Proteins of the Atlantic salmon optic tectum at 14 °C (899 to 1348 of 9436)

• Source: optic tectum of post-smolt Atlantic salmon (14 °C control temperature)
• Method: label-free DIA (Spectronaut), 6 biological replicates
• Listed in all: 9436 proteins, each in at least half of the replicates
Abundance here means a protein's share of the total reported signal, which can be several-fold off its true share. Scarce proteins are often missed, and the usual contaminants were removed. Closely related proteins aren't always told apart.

RL23A (60S ribosomal protein L23a): 120 ppm; LOC106568739 (Profilin): 120 ppm; GSTO1 (Glutathione S-transferase omega): 120 ppm; LOC106583991 (SH3-containing GRB2-like protein 3-interacting protein 1): 120 ppm; LOC106576674 (Neuronal cell adhesion molecule-like): 120 ppm; LOC106583925 (Clathrin coat assembly protein AP180-like isoform X1): 120 ppm; LOC106609408 (Protein lin-7 homolog): 120 ppm; LOC106613599 (Thimet oligopeptidase-like): 120 ppm; LOC106608629 (Serine/threonine-protein phosphatase): 120 ppm; LOC106564818 (GDP-L-fucose synthase): 120 ppm; LOC106575321 (Hemopexin): 120 ppm; psmb3 (Proteasome subunit beta): 120 ppm; LOC106611568 (Protocadherin alpha-3-like): 110 ppm; LOC106607023 (Mucin-17-like isoform X1): 110 ppm; LOC106574254 (Abl interactor 2-like isoform X1): 110 ppm; cars (cysteine--tRNA ligase): 110 ppm; E2IG5 (E2-induced gene 5 protein homolog): 110 ppm; LOC106578174 (Tripartite motif-containing protein 2-like isoform X1): 110 ppm; LOC106580807 (Semaphorin-7A-like): 110 ppm; scamp5 (Secretory carrier-associated membrane protein): 110 ppm; LOC106574090 (Dynamin-like 120 kDa protein, mitochondrial): 110 ppm; LOC106567293 (40S ribosomal protein S10-like isoform X1): 110 ppm; EF1A1 (Elongation factor 1-alpha): 110 ppm; COX5B (Cytochrome c oxidase subunit 5B, mitochondrial): 110 ppm; LOC106566917 (Protein kinase C and casein kinase substrate in neurons protein 1-like isoform X1): 110 ppm; RTN4 (Reticulon): 110 ppm; DDB1 (DNA damage-binding protein 1): 110 ppm.
PSA3 (Proteasome subunit alpha type): 110 ppm; stxbp5 (Syntaxin-binding protein 5 isoform X1): 110 ppm; opcml (Opioid-binding protein/cell adhesion molecule isoform X1): 110 ppm; CALB2 (Calretinin): 110 ppm; atp8a1 (Phospholipid-transporting ATPase): 110 ppm; LOC106568237 (AP2-associated protein kinase 1-like isoform X1): 110 ppm; LOC106580678 (RNA-binding protein FUS-like isoform X1): 110 ppm; LOC106561289 (Alpha-adducin-like isoform X1): 110 ppm; LOC106585202 (Succinyl-CoA:3-ketoacid-coenzyme A transferase): 110 ppm; LOC106605538 (Cytosolic non-specific dipeptidase-like): 110 ppm; LOC106600599 (Kinesin-like protein): 110 ppm; LOC106600054 (Glutamate decarboxylase 1-like isoform X1): 110 ppm; LAB (Lupus La protein homolog B): 110 ppm; LOC106577065 (Regulator of G-protein signaling 7-like isoform X1): 110 ppm; LOC106584498 (Transporter): 110 ppm; aldh6a1 (Methylmalonate-semialdehyde dehydrogenase [acylating], mitochondrial isoform X2): 110 ppm; mut (Methylmalonyl-CoA mutase, mitochondrial): 110 ppm; LOC106569608 (Calreticulin): 110 ppm; LOC106568007 (Drebrin-like isoform X1): 110 ppm; LOC106611562 (NADH dehydrogenase [ubiquinone] 1 alpha subcomplex subunit 1): 110 ppm; LOC106612686 (A-kinase anchor protein 12-like): 110 ppm; LOC106602319 (Leucine-rich repeat-containing protein 57-like): 110 ppm; LOC106561246 (DnaJ homolog subfamily A member 2-like): 110 ppm; LOC106568660 (Prohibitin-2-like isoform X1): 110 ppm; LOC106594657 (Propionyl-CoA carboxylase alpha chain, mitochondrial): 110 ppm; LOC106565568 (Sodium-coupled neutral amino acid transporter 3-like isoform X1): 110 ppm; LOC106600879 (Synaptogyrin): 110 ppm.
LOC106580654 (AP-2 complex subunit mu-B-like isoform X1): 110 ppm; FPPS (Farnesyl pyrophosphate synthase): 110 ppm; klc4 (Kinesin light chain): 110 ppm; cf12 (Cofilin 2): 110 ppm; LOC106589992 (Peptidyl-prolyl cis-trans isomerase): 110 ppm; RS4 (40S ribosomal protein S4): 110 ppm; RL30 (60S ribosomal protein L30): 110 ppm; LOC106582262 (Nck-associated protein 1-like isoform X1): 110 ppm; apmap (Adipocyte plasma membrane-associated protein): 110 ppm; LOC106582961 (Multifunctional fusion protein): 110 ppm; tprg1l (Tumor protein p63-regulated gene 1-like protein): 110 ppm; LOC106569970 (Uncharacterized protein): 110 ppm; LOC106568752 (ATP-dependent RNA helicase): 110 ppm; flnb (Filamin-B): 110 ppm; LOC106562326 (Synaptotagmin-7-like): 110 ppm; LOC106570008 (Epsin-1-like isoform X1): 110 ppm; LOC106573976 (GTP-binding protein Di-Ras1): 110 ppm; RL10A (Ribosomal protein): 110 ppm; LOC106573570 (Tubulin polymerization-promoting protein-like): 110 ppm; LOC106564790 (Son of sevenless homolog 1-like isoform X1): 110 ppm; RS14 (40S ribosomal protein S14): 110 ppm; LOC106607556 (Prolyl endopeptidase): 110 ppm; VIAAT (Vesicular inhibitory amino acid transporter): 110 ppm; LOC100194712 (2-oxoisovalerate dehydrogenase subunit beta, mitochondrial): 110 ppm; DNJA2 (DnaJ homolog subfamily A member 2): 110 ppm; LOC106590724 (Cytoplasmic FMR1-interacting protein): 110 ppm; LOC106586002 (Anion exchange protein): 110 ppm.
LOC106609414 (28 kDa heat- and acid-stable phosphoprotein-like isoform X1): 110 ppm; THIC (Acetyl-CoA acetyltransferase, cytosolic): 110 ppm; LOC106608004 (Echinoderm microtubule-associated protein-like 6 isoform X1): 100 ppm; ddah1 (dimethylargininase): 100 ppm; PEPL1 (Probable aminopeptidase NPEPL1): 100 ppm; ETBR2 (Endothelin B receptor-like protein 2): 100 ppm; LOC106569325 (Ubiquitin carboxyl-terminal hydrolase): 100 ppm; LOC106571429 (EH domain-containing protein 3-like isoform X1): 100 ppm; LOC106567176 (Citrate synthase): 100 ppm; LOC106612293 (Serine/arginine-rich splicing factor 2-like): 100 ppm; GLOD4 (Glyoxalase domain-containing protein 4): 100 ppm; LOC106577392 (Ornithine aminotransferase): 100 ppm; rps12 (40S ribosomal protein S12): 100 ppm; LOC106573572 (Heterogeneous nuclear ribonucleoprotein M-like isoform X1): 100 ppm; LOC106591799 (Microtubule-associated protein RP/EB family member 3-like): 100 ppm; NFS1 (cysteine desulfurase): 100 ppm; LOC106568278 (Phosphatidylinositol transfer protein beta isoform-like isoform X1): 100 ppm; LOC106582471 (Heterogeneous nuclear ribonucleoprotein A3-like): 100 ppm; shlb2 (Endophilin-B1): 100 ppm; CXA1 (Gap junction protein): 100 ppm; iars2 (isoleucine--tRNA ligase): 100 ppm; ctsd (Cathepsin D): 100 ppm; LOC106599148 (Calreticulin): 100 ppm; SYNC (asparagine--tRNA ligase): 100 ppm; LOC106599529 (receptor protein-tyrosine kinase): 100 ppm; LOC106606244 (Ubiquitin carboxyl-terminal hydrolase): 100 ppm; LOC106599307 (Catenin delta-2-like isoform X1): 100 ppm.
LOC106610655 (Calcipressin-2-like): 100 ppm; LOC106572187 (Tyrosine-protein phosphatase non-receptor type): 100 ppm; LOC106608730 (RNA-binding protein 4.1-like): 100 ppm; LOC106583258 (NADH-cytochrome b5 reductase): 100 ppm; LOC106571223 (Proteasome subunit alpha type): 100 ppm; NDUA9 (NADH dehydrogenase 1 alpha subcomplex subunit 9, mitochondrial): 100 ppm; LOC106591956 (Calnexin-like isoform X1): 100 ppm; pter (N-acetyltaurine hydrolase): 100 ppm; LOC106571596 (Saccharopine dehydrogenase-like oxidoreductase): 100 ppm; LOC106587081 (Ryanodine receptor 3-like isoform X1): 100 ppm; LOC106613566 (Nardilysin-like): 100 ppm; LOC106613018 (Vacuolar protein sorting-associated protein 26B-like): 100 ppm; LOC106592377 (Carboxypeptidase E): 100 ppm; LOC106593146 (TOM1-like protein 2): 100 ppm; QCR6 (Cytochrome b-c1 complex subunit 6, mitochondrial): 100 ppm; LOC106583035 (Succinate--CoA ligase): 100 ppm; LOC106611940 (Heterogeneous nuclear ribonucleoprotein A/B-like isoform X2): 100 ppm; LOC106563606 (Transgelin-3-like): 100 ppm; LOC106601349 (Interleukin enhancer-binding factor 3 homolog isoform X1): 100 ppm; LOC106601016 (2',3'-cyclic-nucleotide 3'-phosphodiesterase): 100 ppm; rala (Ras-related protein Ral-A): 100 ppm; LOC106613894 (ELAV-like protein): 100 ppm; IF4H (Eukaryotic translation initiation factor 4H): 100 ppm; ldha (L-lactate dehydrogenase): 100 ppm; LOC106561826 (Synaptotagmin-7-like): 100 ppm; SAR1A (GTP-binding protein SAR1a): 100 ppm; PSD12 (26S proteasome non-ATPase regulatory subunit 12): 100 ppm.
IF2G (protein-synthesizing GTPase): 99 ppm; cdipt (CDP-diacylglycerol--inositol 3-phosphatidyltransferase): 99 ppm; LOC106579463 (Acyl-coenzyme A thioesterase 9, mitochondrial-like isoform X1): 99 ppm; LOC106567056 (Extended synaptotagmin-1-like isoform X1): 99 ppm; PSMD2 (26S proteasome non-ATPase regulatory subunit 2): 99 ppm; LOC106601425 (Ras-related protein Rab-37-like isoform X1): 99 ppm; spata20 (Spermatogenesis-associated protein 20): 99 ppm; LOC106588426 (Cell division control protein 42 homolog): 99 ppm; LOC106579176 (Liprin-alpha-3-like isoform X1): 99 ppm; NDUA5 (NADH dehydrogenase [ubiquinone] 1 alpha subcomplex subunit 5): 98 ppm; LOC106603271 (acetyl-CoA carboxylase): 98 ppm; LOC106607642 (creatine kinase): 98 ppm; LOC106568702 (Sodium/potassium-transporting ATPase subunit beta): 98 ppm; PUR9 (Bifunctional purine biosynthesis protein ATIC): 98 ppm; LOC106578535 (ATP-dependent 6-phosphofructokinase): 98 ppm; scn2b (Sodium channel subunit beta-2): 98 ppm; cap2 (Adenylyl cyclase-associated protein 2 isoform X1): 98 ppm; ubp5 (Ubiquitin carboxyl-terminal hydrolase): 98 ppm; LOC106588321 (Interleukin enhancer-binding factor 2 homolog): 98 ppm; mat2b (Methionine adenosyltransferase 2 subunit beta): 98 ppm; NDUA2 (NADH dehydrogenase [ubiquinone] 1 alpha subcomplex subunit 2): 98 ppm; LOC106589410 (Protein phosphatase 1B-like isoform X1): 97 ppm; pdcd5 (Programmed cell death protein 5 isoform X1): 97 ppm; kpyk (Pyruvate kinase): 97 ppm; RLA1 (60S acidic ribosomal protein P1): 97 ppm; LOC106572199 (Thioredoxin-like protein 1 isoform X1): 97 ppm; TBCB (Tubulin-folding cofactor B): 97 ppm.
LOC106577324 (Actin-related protein 2-A-like isoform X1): 97 ppm; gtr3 (Solute carrier family 2, facilitated glucose transporter member 3 isoform X2): 97 ppm; LOC106566779 (Monoglyceride lipase-like isoform X1): 97 ppm; LOC106587184 (Lysine--tRNA ligase): 96 ppm; LOC106571634 (Serine/threonine-protein phosphatase): 96 ppm; LOC106612655 (Unconventional myosin-Ic-like isoform X2): 96 ppm; LIN7C (Protein lin-7 homolog): 96 ppm; PSA5 (Proteasome subunit alpha type): 96 ppm; LOC106571688 (Protein sel-1 homolog 1-like isoform X1): 96 ppm; LOC106587119 (Rho GTPase-activating protein 1-like): 96 ppm; LOC100380682 (Protein CDV3 homolog): 95 ppm; TYB12 (Thymosin beta): 95 ppm; LOC106572096 (Peptidase inhibitor 16-like): 95 ppm; snd1 (Staphylococcal nuclease domain-containing protein): 95 ppm; LOC106589841 (ADP-ribosylation factor-like protein 3): 95 ppm; PP1G (Serine/threonine-protein phosphatase): 95 ppm; LOC106603641 (Microtubule-associated protein RP/EB family member 3-like isoform X1): 95 ppm; LOC106604403 (Ubiquitin-conjugating enzyme E2 D2 isoform X2): 95 ppm; LOC106563328 (Ankyrin-1-like isoform X1): 95 ppm; LOC106603469 (BTB/POZ domain-containing protein KCTD7): 94 ppm; LOC106593905 (Eukaryotic translation initiation factor 3 subunit B): 94 ppm; LOC100136432 (Prion protein): 94 ppm; LOC106595467 (Electrogenic sodium bicarbonate cotransporter 1-like): 94 ppm; FUBP3 (Far upstream element-binding protein 3): 94 ppm; lonp1 (Lon protease homolog, mitochondrial): 94 ppm; LOC106594924 (ubiquitinyl hydrolase 1): 94 ppm; LOC106613145 (von Willebrand factor A domain-containing protein 5A-like isoform X1): 94 ppm.
LOC106590334 (Guanine nucleotide-binding protein G(Olf) subunit alpha isoform X1): 94 ppm; LOC106564925 (Neuronal pentraxin-1-like): 94 ppm; HCD2 (3-hydroxyacyl-CoA dehydrogenase type-2): 94 ppm; LOC106575216 (Growth/differentiation factor 8): 94 ppm; LOC106585996 (threonine--tRNA ligase): 94 ppm; LOC106568349 (Septin): 94 ppm; LOC106603853 (Heat shock 70 kDa protein 4-like): 93 ppm; KCC1A (Calcium/calmodulin-dependent protein kinase type 1): 93 ppm; LOC106603950 (14-3-3 protein gamma-1-like): 93 ppm; LOC106600268 (Relaxin-3-like): 93 ppm; atp2b2 (Calcium-transporting ATPase): 93 ppm; LOC106572064 (Protein 4.1-like isoform X1): 93 ppm; acad9 (Acyl-CoA dehydrogenase family member 9, mitochondrial): 93 ppm; LOC100380643 (Filamin-A isoform X1): 93 ppm; LOC106564944 (Secernin-2-like isoform X1): 93 ppm; LOC106573702 (Cadherin-13-like isoform X1): 93 ppm; LOC106601752 (G-protein coupled receptor family C group 5 member B-like): 93 ppm; LOC106598959 (14-3-3 protein beta/alpha-like): 93 ppm; PHT4 (4,5-dihydroxyphthalate dehydrogenase): 92 ppm; LOC106567344 (DnaJ homolog subfamily C member 5-like isoform X1): 92 ppm; impa1.3 (Inositol-1-monophosphatase): 92 ppm; LOC106560280 (Uncharacterized protein isoform X1): 92 ppm; LOC106583398 (Uncharacterized protein LOC106583398 isoform X1): 92 ppm; UBC12 (NEDD8-conjugating enzyme Ubc12): 92 ppm; negr1 (Neuronal growth regulator 1 isoform X1): 92 ppm; hnrnpk (Heterogeneous nuclear ribonucleoprotein K): 91 ppm; LOC106599117 (Glycogen debranching enzyme): 91 ppm.
LOC106607248 (Gamma-adducin-like isoform X1): 91 ppm; atad3 (ATPase family AAA domain-containing protein 3 isoform X1): 91 ppm; LOC106566755 (Synapsin-2-like): 91 ppm; LOC106604405 (Serine/threonine-protein phosphatase): 91 ppm; LOC106608593 (RNA-binding protein 4.1-like isoform X1): 91 ppm; LOC106601946 (Claudin): 91 ppm; MT-ND1 (NADH-ubiquinone oxidoreductase chain 1): 91 ppm; LOC106611699 (Glyoxylate reductase/hydroxypyruvate reductase-like): 91 ppm; LOC106613004 (Microtubule-associated protein 6 homolog isoform X1): 91 ppm; LOC106588218 (Casein kinase II subunit beta): 91 ppm; LOC106601579 (Serine/threonine-protein phosphatase): 90 ppm; LOC106612084 (Neutral alpha-glucosidase AB-like isoform X1): 90 ppm; LOC106563750 (Reticulon): 90 ppm; CHM1B (Charged multivesicular body protein 1b): 90 ppm; RS28 (40S ribosomal protein S28): 90 ppm; LOC106592795 (Endophilin-A1-like): 90 ppm; LOC106579175 (Potassium voltage-gated channel subfamily C member 1-like isoform X1): 90 ppm; clasp2 (CLIP-associating protein 2 isoform X1): 90 ppm; LOC106604160 (Dynactin subunit 4): 89 ppm; LOC106597294 (Collagen alpha-1(VI) chain-like): 89 ppm; LOC106586816 (Neuronal membrane glycoprotein M6-b-like isoform X1): 89 ppm; LOC106572421 (Synaptotagmin): 89 ppm; LOC106571571 (Methylmalonate-semialdehyde dehydrogenase [acylating], mitochondrial-like isoform X1): 89 ppm; LOC106582469 (Myelin-associated glycoprotein-like isoform X1): 89 ppm; LOC106569207 (Solute carrier family 12 member 7-like isoform X1): 89 ppm; LOC106588465 (Adenylate kinase 2, mitochondrial): 89 ppm; LOC106583177 (Exportin-2): 89 ppm.
TMA20 (Malignant T-cell-amplified sequence): 89 ppm; LOC100194679 (26S proteasome non-ATPase regulatory subunit 4): 89 ppm; RS9 (40S ribosomal protein S9): 88 ppm; LOC106604570 (Calnexin-like isoform X1): 88 ppm; LOC100136535 (Heterogeneous nuclear ribonucleoprotein A0): 88 ppm; LOC106566864 (Dolichyl-diphosphooligosaccharide--protein glycosyltransferase 48 kDa subunit): 88 ppm; crj1a (Crystallin J1A isoform X1): 88 ppm; DIRA2 (GTP-binding protein Di-Ras2): 88 ppm; LOC106573083 (Neuronal cell adhesion molecule-like isoform X1): 88 ppm; ABHDA (Abhydrolase domain-containing protein 10, mitochondrial): 88 ppm; LOC106570297 (Asparagine synthetase [glutamine-hydrolyzing]): 88 ppm; LOC106604363 (LRRN4 C-terminal-like protein): 88 ppm; LOC106566310 (V-type proton ATPase subunit S1-like): 88 ppm; LOC106567354 (serine--tRNA ligase): 87 ppm; cd226 (CD226 antigen isoform X1): 87 ppm; LOC106612789 (Serine/arginine-rich splicing factor 1B-like): 87 ppm; LOC106585108 (Phosphatidate cytidylyltransferase): 87 ppm; LOC106590406 (alanine transaminase): 87 ppm; ATPA (ATP synthase subunit alpha): 87 ppm; LOC106608576 (Ankyrin-2-like isoform X1): 87 ppm; LOC106588296 (Cytosolic non-specific dipeptidase-like): 87 ppm; qars (glutamine--tRNA ligase): 87 ppm; LOC106586175 (Catalase): 87 ppm; ncan (Neurocan core protein): 87 ppm; tsfm (Elongation factor Ts, mitochondrial): 87 ppm; LOC106577218 (40S ribosomal protein S24): 87 ppm; LOC106613487 (Profilin): 87 ppm.
LOC106563741 (calcium/calmodulin-dependent protein kinase): 87 ppm; LOC106606054 (Pyruvate dehydrogenase [acetyl-transferring]-phosphatase 1, mitochondrial-like): 87 ppm; LOC106570504 (Ras-related protein Rab-5A-like): 87 ppm; LOC106585917 (Ras-related protein ORAB-1-like): 86 ppm; LOC106594233 (Kinectin-like isoform X1): 86 ppm; LOC106565986 (CaM kinase-like vesicle-associated protein): 86 ppm; LOC106568896 (Polypyrimidine tract-binding protein 2-like): 86 ppm; LOC106587066 (Src substrate cortactin-like isoform X1): 86 ppm; LOC106602804 (40S ribosomal protein S6): 86 ppm; LOC106604941 (Heterogeneous nuclear ribonucleoprotein A0-like): 86 ppm; NDUS5 (NADH dehydrogenase [ubiquinone] iron-sulfur protein 5): 86 ppm; LOC106607314 (Contactin-associated protein 1-like): 86 ppm; LOC106565230 (Eukaryotic translation initiation factor 4B-like isoform X1): 86 ppm; mfn2 (Mitofusin-2): 86 ppm; LOC106589296 (26S proteasome non-ATPase regulatory subunit 11B): 86 ppm; LOC106600760 (Potassium voltage-gated channel subfamily C member 1-like isoform X1): 86 ppm; LOC106579955 (Uncharacterized protein isoform X1): 86 ppm; LOC106570021 (Splicing factor, proline- and glutamine-rich-like isoform X1): 86 ppm; LOC106584153 (Ubiquitin carboxyl-terminal hydrolase): 85 ppm; LOC106588412 (Poliovirus receptor-like isoform X1): 85 ppm; LOC106563586 (Pyruvate dehydrogenase E1 component subunit alpha): 85 ppm; ctnna2 (Catenin alpha-2 isoform X1): 85 ppm; LOC106580517 (Serine/threonine-protein phosphatase): 85 ppm; LOC106603926 (Heterogeneous nuclear ribonucleoprotein A/B-like isoform X2): 85 ppm; LOC106568327 (Heterogeneous nuclear ribonucleoprotein D0-like isoform X1): 85 ppm; LOC106586788 (Amine oxidase): 85 ppm; LOC106563647 (Transcriptional activator protein Pur-alpha-like): 84 ppm.
hsdl1 (Inactive hydroxysteroid dehydrogenase-like protein 1): 84 ppm; LOC106609239 (Aldose reductase-like): 84 ppm; LOC106585265 (S-adenosylmethionine synthase): 84 ppm; echs1 (Enoyl Coenzyme A hydratase short chain 1 mitochondrial): 84 ppm; SCG2 (Secretogranin-2): 84 ppm; ipo5 (Importin-5): 84 ppm; LOC106573622 (Synaptic vesicle glycoprotein 2B-like isoform X1): 84 ppm; LOC106607775 (Gap junction protein): 84 ppm; csn7a (COP9 signalosome complex subunit 7a isoform X1): 84 ppm; LOC106570705 (Hippocalcin-like protein 4): 84 ppm; LOC100380751 (Tenascin isoform X1): 84 ppm; GMDS (GDP-mannose 4,6-dehydratase): 84 ppm; RS19 (40S ribosomal protein S19): 84 ppm; LOC106568375 (G protein-coupled receptor kinase): 84 ppm; LOC106578921 (Alpha-synuclein-like isoform X1): 84 ppm; LOC106567519 (Long-chain-fatty-acid--CoA ligase): 84 ppm; LOC106586004 (Electrogenic sodium bicarbonate cotransporter 1-like isoform X1): 84 ppm; LOC106564156 (Peptidyl-prolyl cis-trans isomerase): 83 ppm; LOC106585558 (Serine/threonine-protein phosphatase 2A 55 kDa regulatory subunit B): 83 ppm; syt12 (Synaptotagmin-12): 83 ppm; ppm1b (Protein phosphatase 1B isoform X1): 83 ppm; ric8a (Synembryn): 83 ppm; mtx2 (Metaxin-2 isoform X1): 83 ppm; sbp1 (Methanethiol oxidase): 83 ppm; LOC106571941 (Nascent polypeptide-associated complex subunit alpha, muscle-specific form-like isoform X1): 83 ppm; tpm1 (Tropomyosin alpha-1 chain isoform X1): 83 ppm; LOC106586143 (glutaminase): 83 ppm.
TCP4 (Activated RNA polymerase II transcriptional coactivator p15): 83 ppm; LOC106612430 (hexokinase): 83 ppm; pmm2 (Phosphomannomutase): 83 ppm; LOC106580419 (Bacteriophage SPP1 adsorption protein YueB-like isoform X1): 82 ppm; AMPB (Aminopeptidase B): 82 ppm; DPP3 (Dipeptidyl peptidase 3): 82 ppm; LOC106611414 (Acetylserotonin O-methyltransferase-like): 82 ppm; LOC106579570 (Regulating synaptic membrane exocytosis protein 2-like isoform X1): 82 ppm; LOC106571977 (Transketolase-like): 82 ppm; LOC106613698 (Ras-related protein Rab-8A): 82 ppm; LOC106585030 (Kinesin-like protein): 82 ppm; IMDH1 (Inosine-5'-monophosphate dehydrogenase): 82 ppm; LOC106566649 (Solute carrier family 12 member 5-like isoform X1): 82 ppm; LOC106584381 (Vesicle-trafficking protein SEC22b-B-like isoform X1): 82 ppm; LOC106613081 (RNA-binding protein Musashi homolog 2-like isoform X1): 82 ppm; fah (Fumarylacetoacetase): 82 ppm; LOC100380667 (Cytoplasmic dynein 1 intermediate chain 1 isoform X1): 82 ppm; LOC106585012 (Transitional endoplasmic reticulum ATPase): 82 ppm; LOC106596057 (NADH dehydrogenase [ubiquinone] 1 beta subcomplex subunit 8, mitochondrial): 81 ppm; LOC106569219 (Contactin-associated protein-like 2 isoform X1): 81 ppm; PSPC1 (Paraspeckle component 1): 81 ppm; LOC106581064 (Chondroitin sulfate proteoglycan 5-like isoform X1): 81 ppm; LOC106562489 (Unconventional myosin-Va-like): 81 ppm; LOC106567497 (Heat shock 70 kDa protein 4-like): 81 ppm; LOC106569576 (Eukaryotic translation initiation factor 3 subunit F): 81 ppm; LOC106611553 (Dihydropteridine reductase-like isoform X1): 81 ppm; LOC106584362 (Phosphatase and actin regulator 4): 81 ppm.
LOC106604729 (Disks large homolog 3-like isoform X1): 81 ppm; tbc1d24 (TBC1 domain family member 24): 81 ppm; RAP1B (small monomeric GTPase): 81 ppm; LOC106605326 (Semaphorin-7A-like): 81 ppm; erc1 (ELKS/Rab6-interacting/CAST family member 1 isoform X1): 80 ppm; LOC106585469 (Calcium-transporting ATPase): 80 ppm; chdh (Choline dehydrogenase): 80 ppm; SIAS (Sialic acid synthase): 80 ppm; prkce (Protein kinase C): 80 ppm; rbbp7 (Histone-binding protein RBBP7 isoform X1): 80 ppm; LOC106598183 (Arf-GAP domain and FG repeat-containing protein 1-like isoform X1): 80 ppm; isoc1 (Isochorismatase domain-containing protein 1): 80 ppm; actn4 (Alpha-actinin-4 isoform X6): 80 ppm; CYTB (Cystatin-B): 80 ppm; LOC106586637 (Lysophosphatidic acid phosphatase type 6-like): 80 ppm; LOC106564302 (Transportin-2-like): 80 ppm; LOC106604892 (ADP-ribosylation factor-like protein 3): 80 ppm; plcb4 (1-phosphatidylinositol 4,5-bisphosphate phosphodiesterase): 80 ppm; LOC106603296 (Non-POU domain-containing octamer-binding protein-like isoform X1): 80 ppm; PSME1 (Proteasome activator complex subunit 1): 80 ppm; hnrpg (Heterogeneous nuclear ribonucleoprotein G isoform X1): 80 ppm; LOC100194709 (Plectin isoform X1): 80 ppm; LOC106576932 (Heat shock 70 kDa protein 12A-like isoform X1): 79 ppm; LOC106610366 (S-methyl-5'-thioadenosine phosphorylase): 79 ppm; LOC106588702 (NADH dehydrogenase [ubiquinone] iron-sulfur protein 6, mitochondrial): 79 ppm; LOC106589122 (Protein FAM91A1 isoform X1): 79 ppm; PYGB (Alpha-1,4 glucan phosphorylase): 79 ppm.
PPIB (Peptidyl-prolyl cis-trans isomerase): 79 ppm; LOC106587181 (Copine-7-like isoform X1): 79 ppm; LOC106603917 (Heterogeneous nuclear ribonucleoprotein H-like isoform X1): 79 ppm; tpd54 (Tumor protein D54 like protein): 79 ppm; LOC106564882 (Protein kinase C): 79 ppm; TCTP (Translationally-controlled tumor like protein): 79 ppm; PSD8 (26S proteasome non-ATPase regulatory subunit 8): 78 ppm; LOC106583638 (10-formyltetrahydrofolate dehydrogenase): 78 ppm; LOC106603645 (Dihydropyrimidinase-related protein 5-like isoform X1): 78 ppm; LOC106606037 (Endoplasmic reticulum resident protein 44-like): 78 ppm; LOC106603767 (enoyl-CoA hydratase): 78 ppm; LOC106580402 (Ras-related protein Rab-3): 78 ppm; LOC106606379 (GTPase HRas-like): 78 ppm; LOC106592768 (Ryanodine receptor 2-like): 78 ppm; TPMT (thiopurine S-methyltransferase): 78 ppm; LOC106567730 (Cell adhesion molecule 1-like isoform X1): 78 ppm; LOC106564742 (Annexin): 78 ppm; LOC106600640 (Rab11 family-interacting protein 1-like isoform X1): 78 ppm; LOC100380663 (Myosin-11 isoform X1): 78 ppm; LOC106567210 (Proteasomal ubiquitin receptor ADRM1-like): 78 ppm; LOC106612467 (Phosphodiesterase): 78 ppm, found in 4 of 6; LOC106608361 (ATP-dependent RNA helicase): 78 ppm; LOC106584475 (DCC-interacting protein 13-beta-like): 78 ppm; IF5 (Eukaryotic translation initiation factor 5): 77 ppm; LOC106560618 (Ras-related protein Rab-6B isoform X1): 77 ppm; CX6B1 (Cytochrome c oxidase subunit): 77 ppm; LOC106569255 (Uroporphyrinogen decarboxylase): 77 ppm.
LOC106565545 (Protein kinase C): 77 ppm; glo1 (Lactoylglutathione lyase): 77 ppm; COPG2 (Coatomer subunit gamma): 77 ppm; spsy (Spermine synthase isoform X1): 77 ppm; LOC106567026 (HECT-type E3 ubiquitin transferase): 77 ppm; LOC106603642 (Cell adhesion molecule 1-like isoform X1): 77 ppm; vps45 (Vacuolar protein sorting-associated protein 45 isoform X1): 77 ppm; HIBCH (3-hydroxyisobutyryl-CoA hydrolase): 77 ppm; rtcb (RNA-splicing ligase RtcB homolog): 77 ppm; LOC106568457 (Alpha-synuclein-like isoform X1): 77 ppm; PTPA (Serine/threonine-protein phosphatase 2A activator): 77 ppm; LOC106570028 (60S ribosomal protein L11): 76 ppm; LOC106606510 (Heat shock protein 75 kDa, mitochondrial-like): 76 ppm; pithd1 (PITH domain-containing protein 1): 76 ppm; LOC106603100 (Disks large homolog 4-like isoform X1): 76 ppm; VATE1 (V-type proton ATPase subunit E 1-like): 76 ppm; LOC106578960 (AMSH-like protease isoform X1): 76 ppm, found in 5 of 6; LOC106605787 (Protein quaking-B-like isoform X1): 76 ppm; LOC106561021 (Dihydrolipoyl dehydrogenase): 76 ppm; LOC106572968 (Ubiquitin-like modifier-activating enzyme 1): 76 ppm; rps2 (40S ribosomal protein S2): 76 ppm; hsd17b4 (Peroxisomal multifunctional enzyme type 2): 76 ppm; LOC106589470 (WW domain-binding protein 2-like): 76 ppm; LOC106565459 (Heterogeneous nuclear ribonucleoprotein A1-like isoform X1): 76 ppm; LOC106561659 (CUGBP Elav-like family member 2 isoform X1): 76 ppm; LOC106581048 (Septin-5-like isoform X1): 76 ppm; CNN3 (Calponin): 75 ppm.
LOC106561367 (NADH dehydrogenase [ubiquinone] 1 alpha subcomplex subunit 9, mitochondrial-like): 75 ppm; LOC106600937 (26S proteasome non-ATPase regulatory subunit 11 isoform X1): 75 ppm; LOC106568828 (WD repeat-containing protein 37-like isoform X1): 75 ppm; plec (Plectin isoform X1): 75 ppm; LOC106567121 (Neurofilament heavy polypeptide-like isoform X1): 75 ppm; LOC106588311 (Brevican core protein-like isoform X1): 75 ppm; LOC106599798 (Microtubule-associated protein RP/EB family member 2-like isoform X1): 75 ppm; LOC106582302 (Ras-related protein Ral-B-like): 75 ppm; LOC106601542 (Leucine-rich repeat-containing protein 4B-like): 75 ppm; LOC106577147 (Coiled-coil domain-containing protein 6-like): 75 ppm; LOC106591349 (Tensin-like isoform X1): 75 ppm; LOC106583025 (26S proteasome non-ATPase regulatory subunit 6): 74 ppm; vps39 (Vam6/Vps39-like protein isoform X1): 74 ppm; LOC106603146 (U4/U6.U5 tri-snRNP-associated protein 1-like): 74 ppm, found in 4 of 6; LOC106570629 (Programmed cell death 6-interacting protein-like): 74 ppm; LOC100380625 (Spectrin beta chain): 74 ppm; LOC100194674 (Oxidation resistance protein 1): 74 ppm; mcp (Membrane cofactor protein isoform X1): 74 ppm.